# Tmprss4 (Transmembrane protease serine 4) in Mus musculus

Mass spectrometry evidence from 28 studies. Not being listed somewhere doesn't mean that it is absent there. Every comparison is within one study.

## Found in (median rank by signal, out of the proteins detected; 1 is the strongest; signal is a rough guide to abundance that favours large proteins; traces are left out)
- jejunum; no. 1300 of 7600 (2 studies, 200 to 2300)
- intestinal crypts; no. 1500 of 3800 (2 studies, 1000 to 2000)
- intestinal epithelial cells; no. 2200 of 7300 (1 study)
- colon epithelial cells; no. 2200 of 5800 (4 studies, 2000 to 2600)
- colon epithelium (Mus musculus with Citrobacter rodentium); no. 2300 of 6300 (1 study)
- small intestine epithelium; no. 2100 of 4900 (1 study)
- colon; no. 3100 of 8800 (3 studies, 3000 to 3300)
- stomach; no. 3300 of 7700 (1 study)
- intestine; no. 3500 of 7600 (3 studies, 1100 to 3700)
- small intestine; no. 3800 of 6900 (1 study)
- ileum; no. 3600 of 6100 (1 study)
- proximal colon; no. 3600 of 5900 (1 study)
- distal colon; no. 3800 of 6000 (1 study)
- LM3 cells; no. 3700 of 5800 (1 study)
- paw skin; no. 4100 of 6900 (2 studies, 3300 to 4900)
- pancreatic islets; no. 5600 of 8500 (2 studies, 5500 to 5700)

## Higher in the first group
- wild-type C. rodentium-attached cells (6 dpi) vs uninfected, in EpCAM+ colonic epithelial cells sorted from distal colon of C57BL/6 mice: 1.4x (n=3)
- CRM12 C. rodentium-attached cells (6 dpi) vs uninfected, in EpCAM+ colonic epithelial cells sorted from distal colon of C57BL/6 mice: 1.4x (n=3)
- imiquimod with vehicle gel vs vehicle gel only, in back skin of adult mice: 1.7x (n=6)

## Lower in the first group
- Beng50 vs untreated, wild-type cells, in cultured mouse cells with wild-type ZNG1: 1.5x (n=4)

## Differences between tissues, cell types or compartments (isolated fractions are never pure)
- FnBPA5-positive vs FnBPA5-negative regions, in Salmonella-infected cecal mucosa of adult C57BL/6 mice, laser-capture microdissected, day 3 after infection: 14x lower (n=4)